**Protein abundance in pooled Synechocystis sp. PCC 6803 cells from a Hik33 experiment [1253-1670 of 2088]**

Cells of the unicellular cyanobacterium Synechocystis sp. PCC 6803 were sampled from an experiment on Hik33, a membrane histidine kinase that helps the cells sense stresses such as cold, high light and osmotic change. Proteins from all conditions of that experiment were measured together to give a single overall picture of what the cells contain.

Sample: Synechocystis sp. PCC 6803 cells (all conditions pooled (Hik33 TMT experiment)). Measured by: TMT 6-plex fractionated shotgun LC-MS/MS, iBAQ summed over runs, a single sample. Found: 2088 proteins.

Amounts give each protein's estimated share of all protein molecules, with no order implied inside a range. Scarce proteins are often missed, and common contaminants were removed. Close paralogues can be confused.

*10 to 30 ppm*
Acetyl-coenzyme A carboxylase carboxyl transferase subunit beta (accD); Shikimate kinase (aroK); Biotin synthase (bioB); ATP-dependent dethiobiotin synthetase BioD (bioD); Cobalt-precorrin-8 methylmutase (cbiC); Carboxysome assembly protein CcmN (ccmN); Carboxysome assembly protein CcmO (ccmO); [2 - 769] 3573470 bases (chr1_30); Coenzyme A biosynthesis bifunctional protein CoaBC (coaBC); Phosphopantetheine adenylyltransferase (coaD); 7,8-didemethyl-8-hydroxy-5-deazariboflavin synthase (cofG); Cytochrome c oxidase subunit 2 (ctaC); D-alanyl-D-alanine dipeptidase (ddpX); Peptide deformylase (def); Putative dihydroflavonol 4-reductase (dfrA).
ATP-dependent zinc metalloprotease FtsH 1 (ftsH1); Fumarate hydratase class II (fumC); Guanidine hydrolase (gdmH); Glutathione hydrolase proenzyme (ggt); Osmoprotective compounds uptake ATP-binding protein GgtA (ggtA); Osmoprotective compounds uptake permease protein GgtD (ggtD); Probable lactoylglutathione lyase (gloA); Glycerol-3-phosphate dehydrogenase (glpD); Glutaminase (glsA); Glucose transport protein (gtr); 33 kDa chaperonin (hslO); Circadian clock protein KaiB3 (kaiB3); Circadian clock protein KaiC2 (kaiC2); Potassium-transporting ATPase ATP-binding subunit (kdpB); Elongation factor 4 (lepA).
Lipoyl synthase 1 (lipA1); UDP-3-O-acyl-N-acetylglucosamine deacetylase (lpxC); 2-succinyl-5-enolpyruvyl-6-hydroxy-3-cyclohexene-1-carboxylate synthase (menD); 2-phytyl-1,4-naphtoquinone methyltransferase (menG); tRNA-specific 2-thiouridylase MnmA (mnmA); Phospho-N-acetylmuramoyl-pentapeptide-transferase (mraY); Peptide methionine sulfoxide reductase MsrA 2 (msrA2); UDP-N-acetylenolpyruvoylglucosamine reductase (murB); DNA mismatch repair protein MutS (mutS); Probable nicotinate-nucleotide pyrophosphorylase [carboxylating] (nadC); NAD(P)H-quinone oxidoreductase subunit 1 (ndhA); Low-affinity Na(+)/H(+) antiporter NhaS1 (nhaS1); Na(+)/H(+) antiporter NhaS5 (nhaS5); Putative pyruvate-flavodoxin oxidoreductase (nifJ); Bifunctional NAD(P)H-hydrate repair enzyme Nnr (nnr).
Transcriptional repressor NrdR (nrdR); GTPase Obg (obg); 4-hydroxythreonine-4-phosphate dehydrogenase (pdxA); Deoxyribodipyrimidine photo-lyase (phrA); Phosphate acyltransferase (plsX); DNA polymerase I (polA); Phosphoenolpyruvate synthase (ppsA); Peptide chain release factor 2 (prfB); Peptide chain release factor 3 (prfC); Release factor glutamine methyltransferase (prmC); Phosphoribosylformylglycinamidine synthase subunit PurS (purS); Dihydroorotase (pyrC); Dihydroorotate dehydrogenase (quinone) (pyrD); Orotidine 5'-phosphate decarboxylase (pyrF); 7-cyano-7-deazaguanine synthase (queC).
7-carboxy-7-deazaguanine synthase (queE); Riboflavin biosynthesis protein RibBA (ribBA); Riboflavin biosynthesis protein RibD (ribD); Bifunctional riboflavin kinase/FMN adenylyltransferase (ribF); Probable dual-specificity RNA methyltransferase RlmN (rlmN); Ribonuclease 3 2 (rnc2); Ribonuclease Z (rnz); Small ribosomal subunit biogenesis GTPase RsgA (rsgA); Ribosomal RNA small subunit methyltransferase H (rsmH); Holliday junction branch migration complex subunit RuvA (ruvA); Sulfate-binding protein (sbpA); Sll0007 protein (sll0007); Sll0022 protein (sll0022); Sll0034 protein (sll0034); sll0084.
Sll0096 protein (sll0096); sll0099; Putative ammonium transporter sll0108 (sll0108); [2192132 - 2190936] (REVERSE SENSE) 3573470 bases (sll0146); Sll0147 protein (sll0147); Sll0169 protein (sll0169); Putative ORF1 (sll0175); Uncharacterized ABC transporter ATP-binding protein sll0182 (sll0182); Sll0188 protein (sll0188); ATP-dependent proteinase BsgA (sll0195); Sll0198 protein (sll0198); Sll0237 protein (sll0237); Sll0269 protein (sll0269); Sll0318 protein (sll0318); Sll0321 protein (sll0321).
Uncharacterized protein sll0335 (sll0335); Sll0361 protein (sll0361); Sll0384 protein (sll0384); Sll0426 protein (sll0426); Sll0443 protein (sll0443); Sll0445 protein (sll0445); Sll0447 protein (sll0447); Sll0456 protein (sll0456); Uncharacterized glycosyltransferase sll0501 (sll0501); Sll0606 protein (sll0606); sll0648; OmpR subfamily (sll0649); Cation-transporting ATPase E1-E2 ATPase (sll0672); Sll0723 protein (sll0723); Sll0752 protein (sll0752).
Sll0756 protein (sll0756); sll0764; UPF0758 protein sll0766 (sll0766); Uncharacterized methyltransferase sll0829 (sll0829); OppC in a binding protein-dependent transport system (sll0833); Sll0877 protein (sll0877); Nucleoside triphosphate pyrophosphatase (sll0905); Sll0909 protein (sll0909); Sll0913 protein (sll0913); Uncharacterized protein sll0925 (sll0925); Sll0933 protein (sll0933); Sll0994 protein (sll0994); Sll1004 protein (sll1004); Regulatory protein for beta-lactamase (sll1005); Sll1025 protein (sll1025).
sll1104; Sll1142 protein (sll1142); sll1143; Sll1236 protein (sll1236); Sll1252 protein (sll1252); sll1270; histidine kinase (sll1296); Catabolite gene activator protein (sll1371); Beta-monoglucosyldiacylglycerol synthase (sll1377); Sll1378 protein (sll1378); Sll1400 protein (sll1400); sll1453; Sll1461 protein (sll1461); Sll1466 protein (sll1466); Mannose-1-phosphate guanyltransferase (sll1496).
Sll1524 protein (sll1524); Apocarotenoid-15,15'-oxygenase (sll1541); sll1546; Sll1563 protein (sll1563); Sll1582 protein (sll1582); NarL subfamily (sll1592); sll1612; Sll1647 protein (sll1647); Sll1656 protein (sll1656); Sll1675 protein (sll1675); Sll1687 protein (sll1687); Sll1696 protein (sll1696); Ycf51-like protein (sll1702); sll1704; Sll1739 protein (sll1739).
Uncharacterized protein sll1766 (sll1766); 1-acyl-sn-glycerol-3-phosphate acyltransferase (sll1848); sll1854; Sll1863 protein (sll1863); Circadian input-output histidine kinase CikA (sll1871); Sll1884 protein (sll1884); sll1900; Sll1902 protein (sll1902); ABC transporter (sll1927); sll1937; Sll1938 protein (sll1938); Sll5052 protein (sll5052); Circadian input-output histidine kinase CikA (sll5060); Sll5076 protein (sll5076); Sll5081 protein (sll5081).
ParA family chromosome partitioning protein (sll6093); Sll7034 protein (sll7034); Sll7077 protein (sll7077); Uncharacterized protein (sll7086); Sll8002 protein (sll8002); Sll8004 protein (sll8004); Slr0031 protein (slr0031); Slr0058 protein (slr0058); Slr0060 protein (slr0060); Putative RNA methyltransferase slr0064 (slr0064); Slr0069 protein (slr0069); Slr0086 protein (slr0086); slr0088; Slr0106 protein (slr0106); slr0150.
slr0191; Slr0192 protein (slr0192); Slr0217 protein (slr0217); Slr0280 protein (slr0280); slr0288; slr0319; Slr0320 protein (slr0320); Slr0384 protein (slr0384); slr0387; Slr0438 protein (slr0438); Slr0445 protein (slr0445); histidine kinase (slr0484); slr0534; Slr0569 protein (slr0569); Creatinine amidohydrolase (slr0596).
Slr0601 protein (slr0601); Slr0617 protein (slr0617); Slr0626 protein (slr0626); Slr0654 protein (slr0654); Slr0658 protein (slr0658); Slr0664 protein (slr0664); Slr0667 protein (slr0667); Slr0681 protein (slr0681); Slr0723 protein (slr0723); Slr0755 protein (slr0755); Slr0765 protein (slr0765); Slr0770 protein (slr0770); slr0804; Slr0816 protein (slr0816); Slr0842 protein (slr0842).
Slr0865 protein (slr0865); Slr0872 protein (slr0872); slr0891; Methionine aminopeptidase A (slr0918); Slr0935 protein (slr0935); Slr0948 protein (slr0948); sucrose-phosphate phosphatase (slr0953); Slr0971 protein (slr0971); slr0982; slr0983; Slr1024 protein (slr1024); Slr1032 protein (slr1032); Slr1033 protein (slr1033); PatA subfamily (slr1041); slr1055.
Slr1063 protein (slr1063); [369071 - 370216] 3573470 bases (slr1065); Slr1066 protein (slr1066); Slr1070 protein (slr1070); slr1072; Slr1076 protein (slr1076); Slr1087 protein (slr1087); Slr1098 protein (slr1098); Slr1102 protein (slr1102); Slr1110 protein (slr1110); Slr1117 protein (slr1117); Slr1183 protein (slr1183); slr1188; Slr1196 protein (slr1196); Slr1201 protein (slr1201).
Slr1207 protein (slr1207); Slr1218 protein (slr1218); slr1224; slr1227; Slr1236 protein (slr1236); Slr1240 protein (slr1240); Slr1270 protein (slr1270); slr1271; Slr1275 protein (slr1275); Slr1287 protein (slr1287); Slr1315 protein (slr1315); slr1331; Ca(2+)/H(+) antiporter (slr1336); Slr1363 protein (slr1363); slr1368.
slr1379; Slr1383 protein (slr1383); Precorrin isomerase (slr1467); Tymocyte protein cThy28kD (slr1468); Slr1503 protein (slr1503); Slr1507 protein (slr1507); Slr1570 protein (slr1570); Slr1571 protein (slr1571); Slr1572 protein (slr1572); Regulatory components of sensory transduction system (slr1588); Slr1644 protein (slr1644); Slr1670 protein (slr1670); Uncharacterized tRNA/rRNA methyltransferase slr1673 (slr1673); Slr1681 protein (slr1681); PatA subfamily (slr1693).
Slr1721 protein (slr1721); slr1742; Slr1753 protein (slr1753); Slr1762 protein (slr1762); Slr1767 protein (slr1767); Slr1816 protein (slr1816); OmpR subfamily (slr1837); Uncharacterized protein slr1840 (slr1840); Uncharacterized protein slr1851 (slr1851); Slr1870 protein (slr1870); slr1897; ABC transporter (slr1901); Esterase (slr1916); Slr1929 protein (slr1929); Uncharacterized PIN and TRAM-domain containing protein slr1972 (slr1972).
Slr1977 protein (slr1977); histidine kinase (slr1983); slr2041; PhoH-like protein (slr2047); Slr2080 protein (slr2080); Methylenetetrahydrofolate reductase (slr2141); Slr5017 protein (slr5017); Slr5024 protein (slr5024); Slr5056 protein (slr5056); Uncharacterized protein (slr5073); Slr5078 protein (slr5078); Slr5087 protein (slr5087); Type I restriction enzyme endonuclease subunit (slr6102); CRISPR-associated protein Csc3 (slr7011); Plasmid partitioning protein (slr8016).
Biosynthetic arginine decarboxylase 1 (speA1); Biosynthetic arginine decarboxylase 2 (speA2); Protein SphX (sphX); ssl0241; Ssl0483 protein (ssl0483); Ssl1263 protein (ssl1263); Ssl2717 protein (ssl2717); Ssl3549 protein (ssl3549); Ssl7004 protein (ssl7004); ssr0102; Ssr0693 protein (ssr0693); Ssr1951 protein (ssr1951); tRNA (guanine-N(1)-)-methyltransferase (trmD); Methylenetetrahydrofolate--tRNA-(uracil-5-)-methyltransferase TrmFO (trmFO); Anthranilate synthase component I-like protein (trpE2).
tRNA pseudouridine synthase A (truA); tRNA N6-adenosine threonylcarbamoyltransferase (tsaD); Flavin prenyltransferase UbiX (ubiX); Isoprenyl transferase (uppS); UvrABC system protein A (uvrA); Protein nucleotidyltransferase YdiU (ydiU); Acetazolamide conferring resistance protein zam (zam).

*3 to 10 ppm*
Acetyl-coenzyme A carboxylase carboxyl transferase subunit alpha (accA); NADPH-dependent quinone reductase ArsH (arsH); [383817 - 384050] 3573470 bases (chr1_16997); Uroporphyrinogen-III C-methyltransferase (cobA); 15-cis-phytoene synthase (crtB); Endonuclease MutS2 (mutS2); Poly(3-hydroxyalkanoate) polymerase subunit PhaC (phaC); Phosphate-specific transport system accessory protein PhoU homolog (phoU); Glutamate 5-kinase (proB); Proton extrusion protein PxcA (pxcA); Ribosomal RNA small subunit methyltransferase A (rsmA).
sll0021; PatA subfamily (sll0038); histidine kinase (sll0094); sll0404; Sll0406 protein (sll0406); Putative esterase sll0410 (sll0410); Sll0441 protein (sll0441); ABC transporter (sll0489); sll0505; Ap-4-A phosphorylase II (sll0509); Sll0563 protein (sll0563).
Sll0565 protein (sll0565); sll0626; Sll0740 protein (sll0740); Sll0744 protein (sll0744); Sll0867 protein (sll0867); Sll0871 protein (sll0871); Potassium channel (sll0993); Sll1020 protein (sll1020); ABC transporter (sll1041); Sodium-coupled permease (sll1087); DNA 3'-5' helicase (sll1121).
sll1129; Sll1135 protein (sll1135); Sll1138 protein (sll1138); Sll1151 protein (sll1151); Sll1241 protein (sll1241); A-adding tRNA nucleotidyltransferase (sll1253); UPF0053 protein sll1254 (sll1254); Sll1274 protein (sll1274); Sll1355 protein (sll1355); Sll1446 protein (sll1446); Sll1531 protein (sll1531).
ABC transporter (sll1623); Extracellular solute-binding protein (sll1699); sll1713; Uncharacterized protein sll1770 (sll1770); Sll1774 protein (sll1774); sll1872; Circadian input-output histidine kinase CikA (sll1905); Processing protease (sll2009); Sll8001 protein (sll8001); Uncharacterized protein (sll8012); Slr0042 protein (slr0042).
gluconokinase (slr0207); Slr0226 protein (slr0226); Slr0341 protein (slr0341); Slr0407 protein (slr0407); Slr0439 protein (slr0439); Slr0487 protein (slr0487); slr0518; Serine proteinase (slr0535); ABC transporter (slr0544); Slr0581 protein (slr0581); Slr0625 protein (slr0625).
Slr0634 protein (slr0634); Slr0697 protein (slr0697); Slr0734 protein (slr0734); Slr0829 protein (slr0829); Slr1081 protein (slr1081); Slr1100 protein (slr1100); Slr1186 protein (slr1186); Slr1263 protein (slr1263); Slr1343 protein (slr1343); Slr1398 protein (slr1398); Slr1508 protein (slr1508).
OmpR subfamily (slr1584); Slr1597 protein (slr1597); Slr1660 protein (slr1660); Slr1690 protein (slr1690); Slr1774 protein (slr1774); Slr1812 protein (slr1812); Slr1826 protein (slr1826); Slr1998 protein (slr1998); Slr2016 protein (slr2016); Slr2030 protein (slr2030); slr2043.
Slr2060 protein (slr2060); Slr5022 protein (slr5022); Slr7013 protein (slr7013); Serine/threonine-protein kinase B (spkB); 50S ribosomal protein L12 honologue (ssl0438); Ssl0787 protein (ssl0787); Ferredoxin (ssl2559); Antitoxin (ssl5095).